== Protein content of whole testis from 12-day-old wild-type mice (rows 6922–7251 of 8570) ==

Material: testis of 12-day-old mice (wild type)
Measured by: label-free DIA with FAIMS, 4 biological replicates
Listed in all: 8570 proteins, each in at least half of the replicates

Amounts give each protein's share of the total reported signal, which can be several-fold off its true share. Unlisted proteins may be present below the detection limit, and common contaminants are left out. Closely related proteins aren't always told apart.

6922. MOB kinase activator 3A (Mob3a) [Q8BSU7]  5.6 ppm
6923. Protein N-terminal glutamine amidohydrolase (Ntaq1) [Q80WB5]  5.6 ppm
6924. Ral guanine nucleotide dissociation stimulator-like 2 (Rgl2) [Q61193]  5.6 ppm
6925. Arrestin domain-containing protein 1 (Arrdc1) [Q99KN1]  5.6 ppm
6926. Pleckstrin homology domain-containing family M member 1 (Plekhm1) [Q7TSI1]  5.5 ppm
6927. Coiled-coil domain-containing protein 8 homolog (Ccdc8) [D3YZV8]  5.5 ppm, found in 3 of 4
6928. Small ribosomal subunit protein uS11m (Mrps11) [Q9DCA2]  5.5 ppm
6929. Vasculin (Gpbp1) [Q6NXH3]  5.5 ppm
6930. Fibrosin-like 1 (Fbrsl1) [E9Q9T0]  5.5 ppm
6931. Methionine--tRNA ligase, mitochondrial (Mars2) [Q499X9]  5.5 ppm
6932. Arf-GAP with SH3 domain, ANK repeat and PH domain-containing protein 2 (Asap2) [Q7SIG6]  5.5 ppm
6933. Period circadian protein homolog 1 (Per1) [O35973]  5.5 ppm
6934. Bromodomain and PHD finger-containing protein 3 (Brpf3) [B2KF05]  5.5 ppm
6935. F-box/WD repeat-containing protein 2 (Fbxw2) [Q60584]  5.5 ppm
6936. WW domain-binding protein 4 (Wbp4) [Q61048]  5.5 ppm
6937. ATP-dependent DNA helicase DDX11 (Ddx11) [Q6AXC6]  5.5 ppm
6938. Zinc phosphodiesterase ELAC protein 1 (Elac1) [Q8VEB6]  5.5 ppm
6939. Small ribosomal subunit protein mS37 (Chchd1) [Q9CQA6]  5.5 ppm
6940. Transcription elongation factor A protein 3 (Tcea3) [P23881]  5.5 ppm
6941. Kelch domain-containing protein 10 (Klhdc10) [Q6PAR0]  5.5 ppm
6942. Apolipoprotein B-100 (Apob) [E9Q414]  5.5 ppm
6943. Nuclear receptor subfamily 0 group B member 1 (Nr0b1) [Q61066]  5.5 ppm
6944. Cytochrome c oxidase subunit 6B2 (Cox6b2) [Q80ZN9]  5.5 ppm
6945. Necdin (Ndn) [P25233]  5.5 ppm
6946. BCL2/adenovirus E1B 19 kDa protein-interacting protein 3-like (Bnip3l) [Q9Z2F7]  5.5 ppm
6947. Ninein-like protein (Ninl) [Q6ZQ12]  5.5 ppm
6948. Apoptosis-enhancing nuclease (Aen) [Q9CZI9]  5.5 ppm
6949. SPARC-related modular calcium-binding protein 2 (Smoc2) [Q8CD91]  5.5 ppm
6950. TM2 domain-containing protein 3 (Tm2d3) [Q8BJ83]  5.5 ppm
6951. Ribonucleoside-diphosphate reductase subunit M2 B (Rrm2b) [Q6PEE3]  5.5 ppm
6952. Immunoglobulin kappa variable 6-15 (Igkv6-15) [A0A140T8M5]  5.5 ppm
6953. Mediator of RNA polymerase II transcription subunit 13 (Med13) [Q5SWW4]  5.5 ppm
6954. Coiled-coil domain-containing protein 141 (Ccdc141) [E9Q8Q6]  5.5 ppm
6955. Glutamyl aminopeptidase (Enpep) [P16406]  5.5 ppm
6956. Coenzyme Q10A (Coq10a) [A0A1W2P7J1]  5.5 ppm
6957. Regulator of MON1-CCZ1 complex (Rmc1) [Q8VC42]  5.4 ppm
6958. NADH dehydrogenase (ubiquinone) complex I, assembly factor 6 (Ndufaf6) [A2AIL4]  5.4 ppm
6959. Asporin (Aspn) [Q99MQ4]  5.4 ppm
6960. Cell adhesion molecule 3 (Cadm3) [Q99N28]  5.4 ppm
6961. Leydig cell tumor 10 kDa protein homolog (D8Ertd738e) [Q8R1F0]  5.4 ppm
6962. Galectin-9 (Lgals9) [O08573]  5.4 ppm
6963. Ribokinase (Rbks) [Q8R1Q9]  5.4 ppm
6964. Rhomboid domain-containing protein 3 (Rhbdd3) [Q8BP97]  5.4 ppm
6965. Break repair meiotic recombinase recruitment factor 1 (Brme1) [Q6DIA7]  5.4 ppm
6966. Calcium-responsive transactivator (Ss18l1) [Q8BW22]  5.4 ppm
6967. SKA complex subunit 2 (Ska2) [Q9CR46]  5.4 ppm
6968. Vesicle-trafficking protein SEC22a (Sec22a) [Q8BH47]  5.4 ppm
6969. Acyl-coenzyme A thioesterase MBLAC2 (Mblac2) [Q8BL86]  5.4 ppm
6970. Calmodulin-lysine N-methyltransferase (Camkmt) [Q3U2J5]  5.4 ppm
6971. Cyclin-L2 (Ccnl2) [Q9JJA7]  5.4 ppm
6972. Neutral amino acid transporter 9 (Slc38a9) [Q8BGD6]  5.4 ppm
6973. Polycomb complex protein BMI-1 (Bmi1) [P25916]  5.4 ppm
6974. Btk-PH-domain binding protein (Mllt1) [Q9ERL0]  5.4 ppm
6975. Alpha-globin transcription factor CP2 (Tfcp2) [Q9ERA0]  5.4 ppm
6976. Putative deoxyribonuclease TATDN3 (Tatdn3) [Q3U1C6]  5.4 ppm
6977. Fatty acid-binding protein 9 (Fabp9) [O08716]  5.4 ppm
6978. Signal-induced proliferation-associated 1-like protein 1 (Sipa1l1) [Q8C0T5]  5.4 ppm
6979. Probable C-mannosyltransferase DPY19L4 (Dpy19l4) [A2AJQ3]  5.4 ppm
6980. Nuclear receptor coactivator 1 (Ncoa1) [P70365]  5.4 ppm
6981. E3 ubiquitin-protein ligase RLIM (Rlim) [Q9WTV7]  5.3 ppm
6982. Coiled-coil domain-containing protein 77 (Ccdc77) [Q9CZH8]  5.3 ppm
6983. Centromere protein U (Cenpu) [Q8C4M7]  5.3 ppm
6984. Testis-expressed protein 15 (Tex15) [F8VPN2]  5.3 ppm
6985. Guanylate-binding protein 7 (Gbp7) [Q91Z40]  5.3 ppm
6986. UBX domain-containing protein 2B (Ubxn2b) [Q0KL01]  5.3 ppm
6987. Rho guanine nucleotide exchange factor 3 (Arhgef3) [Q91X46]  5.3 ppm
6988. RNA-binding protein 12B-B (Rbm12b2) [Q66JV4]  5.3 ppm
6989. BOS complex subunit TMEM147 (Tmem147) [Q9CQG6]  5.3 ppm
6990. AT-rich interactive domain-containing protein 3A (Arid3a) [Q62431]  5.3 ppm
6991. Semaphorin-3C (Sema3c) [Q62181]  5.3 ppm
6992. CDK5 regulatory subunit-associated protein 2 (Cdk5rap2) [Q8K389]  5.3 ppm
6993. Cytochrome c oxidase assembly factor 4 homolog, mitochondrial (COA4) [Q8BT51]  5.3 ppm
6994. Phosphatidate phosphatase LPIN3 (Lpin3) [Q99PI4]  5.3 ppm
6995. Dynein axonemal assembly factor 9 (Dnaaf9) [Q7TT23]  5.3 ppm
6996. F-box only protein 2 (Fbxo2) [Q80UW2]  5.3 ppm
6997. Two pore calcium channel protein 1 (Tpcn1) [Q9EQJ0]  5.3 ppm
6998. Molybdopterin synthase catalytic subunit (Mocs2) [Q9Z223]  5.3 ppm
6999. Tyrosine-protein phosphatase non-receptor type 21 (Ptpn21) [Q62136]  5.3 ppm
7000. Armadillo repeat-containing X-linked protein 3 (Armcx3) [Q8BHS6]  5.3 ppm
7001. Brain mitochondrial carrier protein 1 (Slc25a14) [Q9Z2B2]  5.3 ppm
7002. Neural cell adhesion molecule 1 (Ncam1) [P13595]  5.3 ppm
7003. Histocompatibility 2, Q region locus 4 (H2-Q4) [Q8HWB2]  5.3 ppm
7004. Centrosomal protein of 78 kDa (Cep78) [Q6IRU7]  5.3 ppm
7005. Kelch-like protein 25 (Klhl25) [Q8R2P1]  5.3 ppm
7006. UPF0606 protein KIAA1549 (Kiaa1549) [Q68FD9]  5.2 ppm
7007. SWI/SNF-related matrix-associated actin-dependent regulator of chromatin subfamily E member 1-related (Hmg20b) [Q9Z104]  5.2 ppm
7008. Mitochondrial assembly of ribosomal large subunit protein 1 (Malsu1) [Q9CWV0]  5.2 ppm, found in 3 of 4
7009. Ran-binding protein 6 (Ranbp6) [Q8BIV3]  5.2 ppm
7010. Cell division cycle protein 20 homolog (Cdc20) [Q9JJ66]  5.2 ppm
7011. RAS guanyl-releasing protein 2 (Rasgrp2) [Q9QUG9]  5.2 ppm
7012. Large ribosomal subunit protein mL63 (Mrpl57) [Q9CQF8]  5.2 ppm
7013. Diphthine methyltransferase (Dph7) [Q9CYU6]  5.2 ppm
7014. Leucine-rich repeat flightless-interacting protein 1 (Lrrfip1) [Q3UZ39]  5.2 ppm
7015. FYVE, RhoGEF and PH domain-containing protein 1 (Fgd1) [P52734]  5.2 ppm
7016. SAM and SH3 domain-containing protein 1 (Sash1) [P59808]  5.2 ppm
7017. Metalloproteinase inhibitor 3 (Timp3) [P39876]  5.2 ppm
7018. Thy-1 membrane glycoprotein (Thy1) [P01831]  5.2 ppm
7019. Transcriptional-regulating factor 1 (Trerf1) [Q8BXJ2]  5.2 ppm
7020. tRNA:m(4)X modification enzyme TRM13 homolog (Trmt13) [Q8BYH3]  5.2 ppm
7021. Tyrosine-protein kinase ABL1 (Abl1) [P00520]  5.2 ppm
7022. Transmembrane 7 superfamily member 3 (Tm7sf3) [Q9CRG1]  5.2 ppm
7023. Inverted formin-2 (Inf2) [Q0GNC1]  5.2 ppm
7024. Serine/threonine-protein kinase/endoribonuclease IRE1 (Ern1) [Q9EQY0]  5.2 ppm
7025. Serum response factor (Srf) [Q9JM73]  5.2 ppm
7026. TraB domain-containing protein (Trabd) [Q99JY4]  5.2 ppm
7027. Large ribosomal subunit protein mL42 (Mrpl42) [Q9CPV3]  5.2 ppm
7028. Protection of telomeres protein 1 (Pot1) [Q91WC1]  5.2 ppm
7029. Nesprin-1 (Syne1) [Q6ZWR6]  5.2 ppm
7030. Ras-related protein Rab-3B (Rab3b) [Q9CZT8]  5.2 ppm
7031. Phosphatidylinositol 3-kinase regulatory subunit alpha (Pik3r1) [P26450]  5.2 ppm
7032. Cryptochrome-2 (Cry2) [Q9R194]  5.2 ppm
7033. Protein NDRG4 (Ndrg4) [Q8BTG7]  5.2 ppm
7034. Guanine nucleotide exchange factor for Rab-3A (Rab3il1) [Q8VDV3]  5.2 ppm
7035. Nectin-3 (Nectin3) [Q9JLB9]  5.1 ppm
7036. Endothelial lipase (Lipg) [Q9WVG5]  5.1 ppm
7037. Sentrin-specific protease 8 (Senp8) [Q9D2Z4]  5.1 ppm
7038. Coiled-coil domain-containing protein 85C (Ccdc85c) [E9Q6B2]  5.1 ppm
7039. TBC1 domain family member 7 (Tbc1d7) [Q9D0K0]  5.1 ppm
7040. Akirin-2 (Akirin2) [B1AXD8]  5.1 ppm
7041. Cytoplasmic dynein 2 intermediate chain 1 (Dync2i1) [Q8C761]  5.1 ppm
7042. Neugrin (Ngrn) [Q99KS2]  5.1 ppm, found in 3 of 4
7043. Protein tweety homolog 2 (Ttyh2) [Q3TH73]  5.1 ppm, found in 3 of 4
7044. ATR-interacting protein (Atrip) [Q8BMG1]  5.1 ppm
7045. Ras-related protein Rab-32 (Rab32) [Q9CZE3]  5.1 ppm
7046. Torsin-2A (Tor2a) [Q8R1J9]  5.1 ppm
7047. 11-beta-hydroxysteroid dehydrogenase type 2 (Hsd11b2) [P51661]  5.1 ppm
7048. FK506-binding protein-like (Fkbpl) [O35450]  5.1 ppm
7049. E3 ubiquitin-protein ligase TRIM21 (Trim21) [Q62191]  5.1 ppm
7050. Mitochondrial nucleoid-associated protein 1 (Mtnap1) [Q6PIX9]  5.1 ppm
7051. Phosphorylase b kinase regulatory subunit alpha, skeletal muscle isoform (Phka1) [P18826]  5.1 ppm
7052. Serine/threonine-protein kinase PLK1 (Plk1) [Q07832]  5.1 ppm
7053. Protein FAM117B (Fam117b) [Q3U3E2]  5.1 ppm
7054. Transcriptional protein SWT1 (Swt1) [Q9DBQ9]  5.1 ppm
7055. Kinesin-like protein KIF21B (Kif21b) [Q9QXL1]  5.1 ppm
7056. Adenylate cyclase type 5 (Adcy5) [P84309]  5.1 ppm
7057. ATP-dependent DNA helicase Q5 (Recql5) [Q8VID5]  5.1 ppm
7058. Sodium channel modifier 1 (Scnm1) [Q8K136]  5.1 ppm
7059. Proton-coupled zinc antiporter SLC30A9, mitochondrial (Slc30a9) [Q5IRJ6]  5.1 ppm
7060. Geminin (Gmnn) [O88513]  5.1 ppm, found in 3 of 4
7061. Papilin (Papln) [Q9EPX2]  5.1 ppm
7062. Ubinuclein-2 (Ubn2) [Q80WC1]  5.1 ppm
7063. Macrophage-expressed gene 1 protein (Mpeg1) [A1L314]  5.1 ppm
7064. Protein Spindly (Spdl1) [Q923A2]  5.1 ppm
7065. Transcription factor SPT20 homolog (Supt20h) [Q7TT00]  5.1 ppm
7066. DnaJ homolog subfamily B member 9 (Dnajb9) [Q9QYI6]  5.1 ppm
7067. Hydroxylysine kinase (Hykk) [Q5U5V2]  5.1 ppm
7068. Beta-alanine-activating enzyme (Aasdh) [Q80WC9]  5 ppm
7069. Kinesin-like protein KIFC1 (Kifc1) [Q9QWT9]  5 ppm
7070. Centromere protein H (Cenph) [Q9QYM8]  5 ppm
7071. Amyloid-beta A4 precursor protein-binding family A member 3 (Apba3) [O88888]  5 ppm
7072. Lymphocyte antigen 6C1 (Ly6c1) [P0CW02]  5 ppm
7073. Protein-L-isoaspartate O-methyltransferase domain-containing protein 2 (Pcmtd2) [Q8BHD8]  5 ppm
7074. Syndecan-4 (Sdc4) [O35988]  5 ppm
7075. Serine/threonine-protein kinase 26 (Stk26) [Q99JT2]  5 ppm
7076. Transcription factor JunD (Jund) [P15066]  5 ppm
7077. Cyclin-dependent kinase 2-associated protein 1 (Cdk2ap1) [O35207]  5 ppm
7078. Mitogen-activated protein kinase kinase kinase 1 (Map3k1) [P53349]  5 ppm
7079. Ceramide glucosyltransferase (Ugcg) [O88693]  5 ppm
7080. Microtubule-associated serine/threonine-protein kinase 3 (Mast3) [Q3U214]  5 ppm
7081. Mediator of RNA polymerase II transcription subunit 26 (Med26) [Q7TN02]  5 ppm
7082. Squalene monooxygenase (Sqle) [P52019]  5 ppm
7083. Ufm1-specific protease 1 (Ufsp1) [Q9CZP0]  5 ppm
7084. Leucine-rich repeat protein 1 (Lrr1) [D3YY91]  5 ppm
7085. SH3 domain-binding protein 4 (Sh3bp4) [Q921I6]  5 ppm
7086. Rho GTPase-activating protein 31 (Arhgap31) [A6X8Z5]  5 ppm
7087. B9 domain-containing protein 2 (B9d2) [Q3UK10]  5 ppm
7088. Protein spire homolog 2 (Spire2) [Q8K1S6]  5 ppm
7089. Secretory phospholipase A2 receptor (Pla2r1) [Q62028]  5 ppm
7090. Inositol 1,4,5-trisphosphate receptor-interacting protein (Itprip) [Q3TNL8]  5 ppm, found in 3 of 4
7091. Round spermatid basic protein 1-like (Rsbn1l) [D3Z0K6]  5 ppm
7092. Protein NPAT (Npat) [Q8BMA5]  5 ppm
7093. N-acetylated alpha-linked acidic dipeptidase-like 2 (Naaladl2) [A0A0N4SUJ3]  5 ppm
7094. Leptin receptor gene-related protein (Leprot) [O89013]  5 ppm
7095. Cyclin-T2 (Ccnt2) [Q7TQK0]  5 ppm
7096. BTB/POZ domain-containing protein KCTD6 (Kctd6) [Q8BNL5]  4.9 ppm
7097. Transmembrane protein 119 (Tmem119) [Q8R138]  4.9 ppm
7098. Inositol-trisphosphate 3-kinase C (Itpkc) [Q7TS72]  4.9 ppm
7099. BBSome complex member BBS2 (Bbs2) [Q9CWF6]  4.9 ppm
7100. Protein furry homolog (Fry) [E9Q8I9]  4.9 ppm
7101. CTTNBP2 N-terminal-like protein (Cttnbp2nl) [Q99LJ0]  4.9 ppm
7102. Inosine-5'-monophosphate dehydrogenase 1 (Impdh1) [P50096]  4.9 ppm
7103. DCN1-like protein 4 (Dcun1d4) [Q8CCA0]  4.9 ppm
7104. PH domain leucine-rich repeat-containing protein phosphatase 2 (Phlpp2) [Q8BXA7]  4.9 ppm
7105. Sentrin-specific protease 2 (Senp2) [Q91ZX6]  4.9 ppm
7106. DNA-directed RNA polymerase III subunit RPC9 (Crcp) [O35427]  4.9 ppm
7107. Ectonucleotide pyrophosphatase/phosphodiesterase family member 5 (Enpp5) [Q9EQG7]  4.9 ppm
7108. Protein AMN1 homolog (Amn1) [B8JKV0]  4.9 ppm
7109. DDB1- and CUL4-associated factor 12-like protein 1 (Dcaf12l1) [Q8CBW4]  4.9 ppm
7110. Protein Njmu-R1 (Q9CYI0)  4.9 ppm
7111. Box C/D snoRNA protein 1 (Znhit6) [Q3UFB2]  4.9 ppm
7112. Shiftless antiviral inhibitor of ribosomal frameshifting protein homolog (Shfl) [Q8CAK3]  4.9 ppm
7113. Gigaxonin (Gan) [Q8CA72]  4.9 ppm
7114. GTP-binding protein 10 (Gtpbp10) [Q8K013]  4.9 ppm
7115. ADP-ribosylation factor-like protein 15 (Arl15) [Q8BGR6]  4.9 ppm
7116. Zinc finger and BTB domain-containing protein 11 (Zbtb11) [G5E8B9]  4.9 ppm
7117. Kinesin-like protein KIF16B (Kif16b) [B1AVY7]  4.9 ppm
7118. Galectin-3-binding protein (Lgals3bp) [Q07797]  4.9 ppm
7119. GPI-N-acetylgalactosamine transferase PGAP4 (Pgap4) [Q91YV9]  4.9 ppm
7120. Ankyrin repeat domain-containing protein 27 (Ankrd27) [Q3UMR0]  4.9 ppm
7121. Dynein axonemal light chain 4 (Dnal4) [Q9DCM4]  4.9 ppm
7122. Nectin-1 (Nectin1) [Q9JKF6]  4.9 ppm
7123. Homeobox protein Rhox5 (Rhox5) [P52651]  4.9 ppm
7124. SH3 domain-containing protein 19 (Sh3d19) [Q91X43]  4.9 ppm
7125. Zinc finger protein Pegasus (Ikzf5) [Q8BU00]  4.8 ppm
7126. Golgi membrane protein 1 (Golm1) [Q91XA2]  4.8 ppm
7127. Rho GTPase-activating protein 39 (Arhgap39) [P59281]  4.8 ppm
7128. Zinc finger protein with KRAB and SCAN domains 3 (Zkscan3) [Q91VW9]  4.8 ppm
7129. Zinc finger and BTB domain-containing protein 14 (Zbtb14) [Q08376]  4.8 ppm
7130. Dead end protein homolog 1 (Dnd1) [Q6VY05]  4.8 ppm
7131. 4-hydroxyphenylpyruvate dioxygenase-like protein (Hpdl) [Q8K248]  4.8 ppm
7132. Zinc finger protein 384 (Zfp384) [E9Q1A5]  4.8 ppm
7133. mRNA decay activator protein ZFP36L2 (Zfp36l2) [P23949]  4.8 ppm
7134. Inositol 1,4,5-trisphosphate-gated calcium channel ITPR2 (Itpr2) [Q9Z329]  4.8 ppm
7135. Dol-P-Man:Man(5)GlcNAc(2)-PP-Dol alpha-1,3-mannosyltransferase (Alg3) [Q8K2A8]  4.8 ppm
7136. Lysine-specific demethylase 4B (Kdm4b) [Q91VY5]  4.8 ppm
7137. Leucine-rich repeats and immunoglobulin-like domains protein 1 (Lrig1) [P70193]  4.8 ppm
7138. Protein-L-histidine N-pros-methyltransferase (Mettl9) [Q9EPL4]  4.8 ppm
7139. ADAMTS-like protein 4 (Adamtsl4) [Q80T21]  4.8 ppm
7140. GATA zinc finger domain-containing protein 1 (Gatad1) [Q920S3]  4.8 ppm
7141. Zinc finger MIZ domain-containing protein 2 (Zmiz2) [Q8CIE2]  4.8 ppm
7142. Complement C1q tumor necrosis factor-related protein 7 (C1qtnf7) [Q8BVD7]  4.8 ppm
7143. Proline-rich protein 5 (Prr5) [Q812A5]  4.8 ppm
7144. LYR motif-containing protein 1 (Lyrm1) [Q9CQB7]  4.8 ppm
7145. Ubiquitin carboxyl-terminal hydrolase 36 (Usp36) [B1AQJ2]  4.7 ppm
7146. tRNA pseudouridine synthase-like 1 (Pusl1) [A2ADA5]  4.7 ppm
7147. Zinc finger CCHC-type and RNA-binding motif-containing protein 1 (Zcrb1) [Q9CZ96]  4.7 ppm
7148. Polyhomeotic-like protein 3 (Phc3) [Q8CHP6]  4.7 ppm
7149. Transient receptor potential cation channel subfamily M member 7 (Trpm7) [Q923J1]  4.7 ppm
7150. Solute carrier family 53 member 1 (Xpr1) [Q9Z0U0]  4.7 ppm
7151. Tetratricopeptide repeat protein 7B (Ttc7b) [E9Q6P5]  4.7 ppm
7152. Protein SERAC1 (Serac1) [Q3U213]  4.7 ppm
7153. Secreted frizzled-related protein 1 (Sfrp1) [Q8C4U3]  4.7 ppm
7154. Interferon-induced, double-stranded RNA-activated protein kinase (Eif2ak2) [Q03963]  4.7 ppm
7155. Immunoglobulin kappa chain variable 12-41 (Igkv12-41) [P01635]  4.7 ppm
7156. Zinc finger protein 518A (Znf518a) [B2RRF6]  4.7 ppm
7157. SKA complex subunit 3 (Ska3) [Q8C263]  4.7 ppm
7158. TBC1 domain family, member 22B (Tbc1d22b) [Q80VE5]  4.7 ppm
7159. Ataxin-1-like (Atxn1l) [P0C7T6]  4.7 ppm
7160. G2/mitotic-specific cyclin-B3 (Ccnb3) [Q810T2]  4.7 ppm
7161. Meiosis inhibitor protein 1 (Mei1) [Q9D4I2]  4.7 ppm
7162. Bis(monoacylglycero)phosphate synthase CLN5 (Cln5) [Q3UMW8]  4.7 ppm
7163. H-2 class I histocompatibility antigen, Q10 alpha chain (H2-Q10) [P01898]  4.7 ppm
7164. Short-chain dehydrogenase/reductase 3 (Dhrs3) [O88876]  4.7 ppm
7165. Intermembrane lipid transfer protein VPS13B (Vps13b) [Q80TY5]  4.7 ppm
7166. Plexin-D1 (Plxnd1) [Q3UH93]  4.7 ppm
7167. Cystathionine gamma-lyase (Cth) [Q8VCN5]  4.7 ppm
7168. Large ribosomal subunit protein mL51 (Mrpl51) [Q9CPY1]  4.7 ppm
7169. SNF-related serine/threonine-protein kinase (Snrk) [Q8VDU5]  4.7 ppm
7170. Microtubule-associated tumor suppressor 1 homolog (Mtus1) [Q5HZI1]  4.7 ppm
7171. Activated CDC42 kinase 1 (Tnk2) [O54967]  4.7 ppm
7172. Cyclin-dependent kinase 4 inhibitor B (Cdkn2b) [P55271]  4.7 ppm
7173. Cell division cycle-associated protein 2 (Cdca2) [Q14B71]  4.7 ppm
7174. Immunoglobulin heavy constant mu (Ighm) [P01872]  4.7 ppm
7175. Ras-related protein Rab-2B (Rab2b) [P59279]  4.7 ppm
7176. Centromere protein O (Cenpo) [Q8K015]  4.6 ppm
7177. Solute carrier family 35 member E1 (Slc35e1) [Q8CD26]  4.6 ppm
7178. Mitochondrial adenyl nucleotide antiporter SLC25A23 (Slc25a23) [Q6GQS1]  4.6 ppm
7179. Zinc finger protein 830 (Znf830) [Q8R1N0]  4.6 ppm
7180. Ephrin type-A receptor 2 (Epha2) [Q03145]  4.6 ppm
7181. Transcriptional repressor NF-X1 (Nfx1) [B1AY10]  4.6 ppm
7182. Inhibitor of growth protein 3 (Ing3) [Q8VEK6]  4.6 ppm
7183. Histone deacetylase complex subunit SAP30 (Sap30) [O88574]  4.6 ppm
7184. Protein tyrosine phosphatase type IVA 1 (Ptp4a1) [Q63739]  4.6 ppm
7185. cGMP-specific 3',5'-cyclic phosphodiesterase (Pde5a) [Q8CG03]  4.6 ppm
7186. Putative RNA polymerase II subunit B1 CTD phosphatase Rpap2 (Rpap2) [Q8VC34]  4.6 ppm
7187. [Pyruvate dehydrogenase (acetyl-transferring)] kinase isozyme 2, mitochondrial (Pdk2) [Q9JK42]  4.6 ppm
7188. Protein FAM13B (Fam13b) [Q8K2H3]  4.6 ppm
7189. Collagen alpha-1(XII) chain (Col12a1) [Q60847]  4.6 ppm
7190. Aldehyde oxidase 1 (Aox1) [O54754]  4.6 ppm
7191. AN1-type zinc finger protein 2B (Zfand2b) [Q91X58]  4.6 ppm
7192. Adenylate cyclase type 7 (Adcy7) [P51829]  4.6 ppm
7193. Uracil phosphoribosyltransferase homolog (Uprt) [B1AVZ0]  4.6 ppm
7194. EH domain-containing protein 3 (Ehd3) [Q9QXY6]  4.6 ppm
7195. Arylamine N-acetyltransferase 2 (Nat2) [P50295]  4.6 ppm
7196. LisH domain-containing protein ARMC9 (Armc9) [Q9D2I5]  4.5 ppm
7197. Transcription factor E2F5 (E2f5) [Q61502]  4.5 ppm
7198. Centrosome-associated protein ALMS1 (Alms1) [Q8K4E0]  4.5 ppm
7199. Dipeptidyl peptidase 4 (Dpp4) [P28843]  4.5 ppm
7200. N-myc-interactor (Nmi) [O35309]  4.5 ppm
7201. Guanosine-3',5'-bis(diphosphate) 3'-pyrophosphohydrolase MESH1 (Hddc3) [Q9D114]  4.5 ppm
7202. Predicted gene, 55359 (Gm55359) [A0A2I3BQS8]  4.5 ppm
7203. Zinc finger protein 668 (Znf668) [Q8K2R5]  4.5 ppm
7204. Dipeptidyl peptidase 9 (Dpp9) [Q8BVG4]  4.5 ppm
7205. Protein YIF1A (Yif1a) [Q91XB7]  4.5 ppm
7206. Tubby-related protein 2 (Tulp2) [P46686]  4.5 ppm
7207. Voltage-gated potassium channel subunit beta-2 (Kcnab2) [P62482]  4.5 ppm
7208. U7 snRNA-associated Sm-like protein LSm11 (Lsm11) [Q8BUV6]  4.5 ppm
7209. MAP3K12-binding inhibitory protein 1 (Mbip) [Q99LQ1]  4.5 ppm
7210. Annexin A8 (Anxa8) [O35640]  4.5 ppm
7211. Mis18-binding protein 1 (Mis18bp1) [Q80WQ8]  4.5 ppm
7212. Zinc finger E-box-binding homeobox 1 (Zeb1) [Q64318]  4.5 ppm
7213. Sorting nexin-14 (Snx14) [Q8BHY8]  4.5 ppm
7214. Asparagine synthetase domain-containing protein 1 (Asnsd1) [Q8BFS9]  4.5 ppm
7215. Calsyntenin-1 (Clstn1) [Q9EPL2]  4.5 ppm
7216. Inactive glycosyltransferase 25 family member 3 (Cercam) [A3KGW5]  4.5 ppm
7217. Transcription elongation factor A protein-like 9 (Tceal9) [Q9DD24]  4.5 ppm
7218. Trichoplein keratin filament-binding protein (Tchp) [Q3TVW5]  4.5 ppm
7219. ZZ-type zinc finger-containing protein 3 (Zzz3) [Q6KAQ7]  4.5 ppm
7220. Chromodomain Y-like protein 2 (Cdyl2) [Q9D5D8]  4.5 ppm
7221. Tyrosine-protein kinase SYK (Syk) [P48025]  4.5 ppm
7222. Transcription termination factor 4, mitochondrial (Mterf4) [Q8BVN4]  4.5 ppm
7223. Ribitol-5-phosphate xylosyltransferase 1 (Rxylt1) [Q8VDX6]  4.5 ppm
7224. BTB/POZ domain-containing protein KCTD19 (Kctd19) [Q562E2]  4.5 ppm
7225. Kinesin heavy chain isoform 5A (Kif5a) [P33175]  4.5 ppm
7226. E3 ubiquitin-protein ligase RNF115 (Rnf115) [Q9D0C1]  4.5 ppm
7227. Collagen and calcium-binding EGF domain-containing protein 1 (Ccbe1) [Q3MI99]  4.5 ppm
7228. RecQ-mediated genome instability protein 1 (Rmi1) [Q9D4G9]  4.5 ppm
7229. CAP-Gly domain-containing linker protein 2 (Clip2) [Q9Z0H8]  4.4 ppm
7230. RPA-interacting protein (Rpain) [Q9CWY9]  4.4 ppm
7231. Double-stranded RNA-specific editase 1 (Adarb1) [Q91ZS8]  4.4 ppm
7232. E3 SUMO-protein ligase PIAS1 (Pias1) [O88907]  4.4 ppm
7233. Charged multivesicular body protein 6 (Chmp6) [P0C0A3]  4.4 ppm
7234. DNA endonuclease RBBP8 (Rbbp8) [Q80YR6]  4.4 ppm
7235. Succinate dehydrogenase assembly factor 3, mitochondrial (Sdhaf3) [Q8BQU3]  4.4 ppm
7236. Rap guanine nucleotide exchange factor (GEF) 1 (Rapgef1) [A0A5F8MPI9]  4.4 ppm
7237. Membrane-bound transcription factor site-1 protease (Mbtps1) [Q9WTZ2]  4.4 ppm
7238. Alpha-galactosidase A (Gla) [P51569]  4.4 ppm
7239. Receptor-type tyrosine-protein phosphatase S (Ptprs) [B0V2N1]  4.4 ppm
7240. Complement component C7 (C7) [D3YXF5]  4.4 ppm
7241. tRNA-queuosine alpha-mannosyltransferase (Gtdc1) [Q8BW56]  4.4 ppm
7242. Neutral amino acid transporter A (Slc1a4) [O35874]  4.4 ppm
7243. GPI ethanolamine phosphate transferase 3, catalytic subunit (Pigo) [Q9JJI6]  4.4 ppm
7244. Nucleoredoxin-like protein 2 (Nxnl2) [Q9D531]  4.4 ppm
7245. MutS protein homolog 4 (Msh4) [Q99MT2]  4.4 ppm
7246. D-glutamate cyclase, mitochondrial (Dglucy) [Q8BH86]  4.4 ppm
7247. CLK4-associating serine/arginine rich protein (Clasrp) [Q8CFC7]  4.4 ppm
7248. Phospholipid phosphatase-related protein type 4 (Plppr4) [Q7TME0]  4.4 ppm
7249. Diacylglycerol kinase theta (Dgkq) [Q6P5E8]  4.4 ppm
7250. Serine/threonine-protein phosphatase 2B catalytic subunit gamma isoform (Ppp3cc) [P48455]  4.4 ppm
7251. Zinc finger protein 541 (Znf541) [Q0GGX2]  4.4 ppm